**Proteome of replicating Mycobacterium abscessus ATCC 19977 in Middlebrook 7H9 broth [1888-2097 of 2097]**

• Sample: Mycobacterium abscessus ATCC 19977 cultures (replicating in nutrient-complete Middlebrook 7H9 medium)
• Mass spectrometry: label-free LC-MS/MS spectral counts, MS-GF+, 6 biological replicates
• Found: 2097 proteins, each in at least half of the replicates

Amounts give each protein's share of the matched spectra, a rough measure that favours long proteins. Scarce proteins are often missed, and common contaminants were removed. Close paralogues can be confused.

gene_name,name,amount (ppm)
MAB_p09,Probable FAD-dependent pyridine nucleotide-disulphide oxidoreductase,34
MAB_4210,MutT/NUDIX family protein,34
MAB_2123,Peptide synthetase MbtF,34
MAB_0760c,CAS/CSE protein involved in chromosome segregation,34
MAB_1161c,Deferrochelatase,34
MAB_1351c,Glycosyltransferase,34
MAB_0112,Uncharacterized protein,34
MAB_0718c,NAD-dependent epimerase/dehydratase,34
MAB_1399,Probable peptidase,34
rsmI,Ribosomal RNA small subunit methyltransferase I,34
MAB_2780c,Transporter,34
MAB_4169,Possible lipid carrier protein or keto acyl-COA thiolase,34
MAB_0961c,Methyltransferase domain-containing protein,34
MAB_4140,Activator of Hsp90 ATPase homologue 1-like C-terminal domain-containing protein,34
MAB_4190,Lipoprotein,34
MAB_1318c,Probable catechol-o-methyltransferase,34
MAB_0583c,Oxidoreductase,34
MAB_4676,Carboxyl transferase/pyruvate carboxylase,34
MAB_3022c,Endonuclease,34
MAB_1248,Probable RNA polymerase sigma factor,34
MAB_0031,DUF881 domain-containing protein,33
MAB_2222c,Probable peptidase,33
MAB_1065,"ABC transporter, ATP-binding protein",33
MAB_2133,Probable response regulator,28
MAB_2871c,Secreted protein,28
MAB_0897c,2-oxoisovalerate dehydrogenase subunit alpha,28
MAB_0894c,Dihydrolipoyl dehydrogenase,28
MAB_3336c,Carboxylic ester hydrolase,28
MAB_4534c,Transmembrane protein,28
MAB_3493,Mycobacterium membrane protein,28
MAB_0364c,"ATPase, BadF/BadG/BcrA/BcrD type",27
MAB_2764c,"Transcriptional regulator, LysR family",27
MAB_1059c,Luciferase-like domain-containing protein,27
MAB_3372,"Transcriptional regulator, TetR family",27
MAB_4926,DUF445 domain-containing protein,27
MAB_1995c,N-acetyltransferase domain-containing protein,27
MAB_4178c,Probable Short-chain dehydrogenase/reductase,27
MAB_1070c,Probable acyl-CoA dehydrogenase,27
MAB_3760,ESX-5 secretion system protein EccE5,27
MAB_0986,"Transcriptional regulator, ArsR family",27
MAB_2015c,Activator of Hsp90 ATPase homologue 1-like C-terminal domain-containing protein,27
MAB_0825,Hypothetical peptidase,27
MAB_4606c,Putative S-adenosyl-L-methionine-dependent methyltransferase MAB_4606c,27
MAB_0618,Probable lipid transfer protein or keto acyl-CoA thiolase Ltp2,27
MAB_3633,Nucleoside triphosphate pyrophosphatase,27
MAB_1578c,"Hypothetical transcriptional regulator, TetR",27
MAB_4087,Polyphosphate kinase-2-related domain-containing protein,27
MAB_4462c,Ribosome maturation factor RimP,27
MAB_0870c,Molybdopterin synthase sulfur carrier subunit,27
MAB_0727,Dihydrodipicolinate reductase,27
MAB_1712,VIT family protein,27
MAB_0952,3-oxoacyl-[acyl-carrier-protein] reductase,27
nuoC,NADH-quinone oxidoreductase subunit C,27
MAB_0376,WXG100 family type VII secretion target,27
MAB_3156c,Probable Cob(I)alamin adenosyltransferase (CobO),27
MAB_4737,Citrate lyase/aldolase,27
MAB_0963c,Polyketide synthase protein,27
MAB_2783c,Nucleotide-binding protein MAB_2783c,26
MAB_2949c,Dehydratase,26
MAB_4635,Probable NADH:flavin oxidoreductase/NADH oxidase,26
MAB_1483,Metallo-beta-lactamase domain-containing protein,26
MAB_0648,DUF3558 domain-containing protein,26
MAB_0749,Probable phosphate import ABC transporter ATP-binding protein PstB,26
MAB_0731,"Probable aminotransferase, class IV",26
MAB_0445,Three-Cys-motif partner protein TcmP,26
MAB_0307c,Lipoprotein,26
MAB_3556,"Hydrolase, alpha/beta fold",26
MAB_3533c,"Cobyrinic acid a,c-diamide synthase",26
MAB_2420c,PknH-like extracellular domain-containing protein,26
MAB_4258c,RNA methyltransferase,26
MAB_2387,Activator of Hsp90 ATPase homologue 1-like C-terminal domain-containing protein,26
MAB_1207,Uncharacterized protein,26
MAB_4519c,"Two-component system response regulator,LuxR family",26
MAB_3583c,Sigma 54 modulation/S30EA ribosomal protein C-terminal domain-containing protein,26
MAB_2957c,"Transcriptional regulator, TetR family",26
MAB_2678,FAD-binding domain-containing protein,26
MAB_4631c,"Transcriptional regulator, IclR family",26
MAB_0695,Fumarate reductase/succinate dehydrogenase,26
MAB_3282c,Probable lipase,26
MAB_2971c,Oxidoreductase,26
MAB_0768,AB hydrolase-1 domain-containing protein,26
MAB_3348,Protease,26
MAB_4046c,"Transcriptional regulator, TetR family",26
MAB_1518,HTH tetR-type domain-containing protein,26
MAB_4110c,Probable acetyltransferase AtfA,26
MAB_4648,TetR-family transcriptional regulator,26
MAB_2146,"NADH-quinone oxidoreductase, M subunit NuoM",26
MAB_3312,"Transcriptional regulator, TetR family",26
MAB_1215c,Probable oxidoreductase,26
MAB_2253,S-adenosyl-L-methionine-dependent methyltransferase,26
MAB_0397c,Restriction endonuclease,26
MAB_2925c,Xanthine dehydrogenase family protein,26
MAB_4908c,Luciferase-like oxidoreductase,26
MAB_1848,Uncharacterized protein,26
MAB_0300c,"Transcriptional regulator, TetR family",26
MAB_4734,Probable dehydrogenase,26
MAB_2421c,PknH-like extracellular domain-containing protein,26
MAB_4322,Aldehyde dehydrogenase family protein,26
MAB_0582c,Secreted protein,26
MAB_2070c,Transcriptional regulator,25
MAB_2857c,Transglutaminase-like domain-containing protein,25
MAB_2864c,DUF389 domain-containing protein,25
MAB_4348c,Hydrolase,25
MAB_1228,ABC transporter,25
MAB_3598c,Alkane-1-monooxygenase AlkB (Fatty acid omega-hydroxylase),25
nuoK,NADH-quinone oxidoreductase subunit K,25
MAB_3810,"Hydrolase, alpha/beta fold",25
MAB_4826,Helicase ATP-binding domain-containing protein,25
MAB_3565,"Transcriptional regulator, TetR family",25
MAB_0388c,DUF58 domain-containing protein,25
mshD,Mycothiol acetyltransferase,25
MAB_2293,"Transcriptional regulator, MarR family",25
MAB_1523c,Integral membrane protein,25
MAB_0585,"Possible 2,3-dihydroxybiphenyl 1,2-dioxygenase",25
MAB_4003c,UDP-glucose 4-epimerase GalE1,25
MAB_2466c,"Transcriptional regulator, TetR",25
MAB_2252,Glyoxalase-like domain,25
MAB_3086,Lipid/polyisoprenoid-binding YceI-like domain-containing protein,25
MAB_0747,Phosphate transport system permease protein,25
MAB_2772c,Uncharacterized protein,25
MAB_1944c,Epimerase family protein,25
MAB_2221,Pyridoxamine 5'-phosphate oxidase-related protein,25
MAB_4401,Surface layer protein,25
truA,tRNA pseudouridine synthase A,25
MAB_2197,Probable precorrin-6X reductase CobK,25
miaA,tRNA dimethylallyltransferase,25
MAB_1382,Oxidoreductase EphD,19
MAB_4381c,"Transcriptional regulator, LysR family",19
MAB_0013c,Probable arylamine n-acetyl transferase,19
MAB_4671c,"Probable ABC transporter, ATP-binding protein",19
MAB_2550c,Probable fatty acid desaturase,19
MAB_1562,Thioesterase,19
atpB,ATP synthase subunit a,19
MAB_4528c,Haemophore haem-binding domain-containing protein,19
MAB_3710,Possible multi-functional enzyme with acyl-CoA-reductase activity AcrA1,19
MAB_2023c,LacI-family transcriptional regulator,18
MAB_1965c,Pyridoxamine 5'-phosphate oxidase putative domain-containing protein,18
MAB_1439c,Secreted protein,18
MAB_3914c,Probable oxidoreductase,18
MAB_2928,Probable amidohydrolase,18
MAB_0246,Activator of Hsp90 ATPase homologue 1-like C-terminal domain-containing protein,18
MAB_2050,HTH-type transcriptional regulator AraC,18
MAB_2122,Peptide synthetase MbtE,18
MAB_0892c,"Transcriptional regulator, AsnC family",18
MAB_0855,"Membrane protein, MmpL family",18
MAB_4441,Oxidoreductase,18
MAB_3428c,RNA polymerase sigma factor,18
MAB_0616,Nucleic acid-binding protein,18
MAB_0277c,"Probable amino acid ABC transporter, permease",18
MAB_2701,Probable L-asparaginase,18
MAB_3230c,SnoaL-like domain-containing protein,18
MAB_4703c,"Probable membrane protein, MmpL",17
MAB_1936,Ornithine-acyl[acyl carrier protein] N-acyltransferase,17
MAB_1193c,SGNH hydrolase-type esterase domain-containing protein,17
MAB_2048c,Probable cytochrome P450,17
MAB_1030,Uncharacterized protein,17
MAB_2622c,Branched-chain amino acid ABC transporter (LivF),17
MAB_4728c,DNA-(apurinic or apyrimidinic site) lyase,17
MAB_4632,Short chain dehydrogenase/reductase,17
MAB_3987c,Transmembrane protein,17
thiL,Thiamine-monophosphate kinase,17
MAB_1006c,MCE family protein,17
MAB_0879,HTH-type transcriptional regulator MarR,17
MAB_1005c,MCE family protein,17
MAB_0622c,Probable dehydrogenase,17
MAB_3027,Transmembrane protein,17
MAB_2124,Phenyloxazoline synthase MbtB,17
MAB_1285c,ESX-1 secretion-associated protein EspA/EspE-like domain-containing protein,17
MAB_1628c,FAD-binding domain-containing protein,17
MAB_2430c,Mycothiol-dependent maleylpyruvate isomerase metal-binding domain-containing protein,17
MAB_1340,Cytokinin riboside 5'-monophosphate phosphoribohydrolase,17
MAB_2922c,Carbon-nitrogen hydrolase family protein/ nitrilase/cyanide hydratase,17
MAB_3929,Possible oxidoreductase,17
MAB_3638c,Uncharacterized protein,17
MAB_1149,"Probable transcriptional regulator, TetR family",17
MAB_3648,2-oxoadipate dioxygenase/decarboxylase,17
MAB_3857c,Probable enoyl-coa hydratase/isomerase,17
MAB_4599c,Mce family protein,17
MAB_1043c,Oxidoreductase,17
MAB_3900c,Ferritin/DPS protein domain-containing protein,17
MAB_2453c,Secreted protein,17
MAB_0159,Hypothetical 2-nitropropane dioxygenase,17
MAB_4778c,Uncharacterized protein,17
MAB_4250,Peptidase M50,17
MAB_0027c,Putative S-adenosyl-L-methionine-dependent methyltransferase MAB_0027c,17
MAB_3790,Sensor domain-containing protein,17
MAB_3081,Short-chain dehydrogenase/reductase,17
MAB_1990,DNA-binding protein,17
MAB_1566c,Hemoglobin-like protein HbO,17
MAB_4191,Uncharacterized protein,17
MAB_4305,Sulfatase-modifying factor enzyme domain-containing protein,17
MAB_2209c,S-adenosyl-L-methionine-dependent methyltransferase,17
MAB_3421,DUF4349 domain-containing protein,17
MAB_0106c,Alanine racemase N-terminal domain-containing protein,16
nuoB,NADH-quinone oxidoreductase subunit B,16
MAB_4000,Uncharacterized protein,16
MAB_1048c,Probable class II aldolase,16
MAB_1134c,"Probable membrane protein, MmpL",16
MAB_0656,Uncharacterized protein,16
MAB_0994,NAD-dependent epimerase/dehydratase,16
MAB_0374c,"Glutamate--cysteine ligase, GCS2",16
MAB_4880c,Amidophosphoribosyltransferase (PurF),16
MAB_3979c,Nitroreductase family deazaflavin-dependent oxidoreductase,16
MAB_3161c,Alpha/beta hydrolase,16
MAB_4466,HEAT repeat domain-containing protein,16
MAB_p02,Uncharacterized protein,16
MAB_1249,Asp23/Gls24 family envelope stress response protein,16
MAB_2931c,Oxo-4-hydroxy-4-carboxy-5-ureidoimidazoline decarboxylase domain-containing protein,16
MAB_0490c,Adenylate cyclase,16
MAB_3911,Serine-threonine protein kinase,16